**Cecal contents of C57BL/6J mice on high-fat diet versus chow: small polar metabolites**

C57BL/6J mice were fed either a standard grain-based chow or a purified high-fat diet with 60% of calories from fat from 7 to 11 weeks of age, with plain (placebo) drinking water. Cecal contents were collected after a two-hour fast. Polar metabolites were profiled by hydrophilic interaction LC-MS in negative ion mode. Cecal contents mix undigested food, host secretions such as bile, and products of the resident microbiota.

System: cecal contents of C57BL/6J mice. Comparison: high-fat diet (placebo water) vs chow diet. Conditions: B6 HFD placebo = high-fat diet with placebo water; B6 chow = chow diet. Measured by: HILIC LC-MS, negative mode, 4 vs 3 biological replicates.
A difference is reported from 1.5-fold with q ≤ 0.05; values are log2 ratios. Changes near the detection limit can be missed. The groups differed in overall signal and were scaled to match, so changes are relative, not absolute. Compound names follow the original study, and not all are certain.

Of 55 compounds tested, 8 were higher and 9 lower in “B6 HFD placebo” than in “B6 chow”.

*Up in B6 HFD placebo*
Name	Log2 ratio
Taurocholic acid	+7.7
Taurodeoxycholic acid or Taurochenodeoxycholic acid	+7.6
Glycocholic acid	+4.3
Xanthurenic acid	+4.1
Cholic acid	+3.7
Kynurenine	+2.4
Chenodeoxycholic acid	+2.2
3-Hydroxybenzoic acid	+2.1

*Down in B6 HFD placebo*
Molecule	Log2 ratio
Gentisic acid	-4.1
Glycerol 3-phosphate	-4.0
Inosine	-2.1
CMP	-2.1
Lactose	-2.1
Malic acid	-2.0
Fumaric acid or Maleic acid	-1.8
Sorbitol	-1.6
Xanthine	-1.0

Bile acids dominate the increases: taurocholic acid and taurodeoxycholic or taurochenodeoxycholic acid each rise roughly 200-fold, with glycocholic, cholic and chenodeoxycholic acids also higher. Two tryptophan-kynurenine pathway products, xanthurenic acid and kynurenine, are also up. The two diets differ in ingredients beyond fat content, which may explain decreases such as lactose.